Sus scrofa TDRD3, Uncharacterized protein [ENSSSCP00000010090]

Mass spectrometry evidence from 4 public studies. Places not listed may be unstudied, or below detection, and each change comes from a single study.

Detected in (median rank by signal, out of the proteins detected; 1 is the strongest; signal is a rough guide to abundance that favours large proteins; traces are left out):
- granulosa cells | no. 2100 of 4300 (1 study)
- right ventricle | no. 2500 of 5000 (1 study)
- left ventricle | no. 2600 of 5000 (1 study)
- pancreatic ductal organoids | no. 3500 of 8300 (1 study)
- left atrium | no. 2900 of 5200 (1 study)
- right atrium | no. 2900 of 5200 (1 study)
- pancreas | no. 3900 of 6000 (1 study)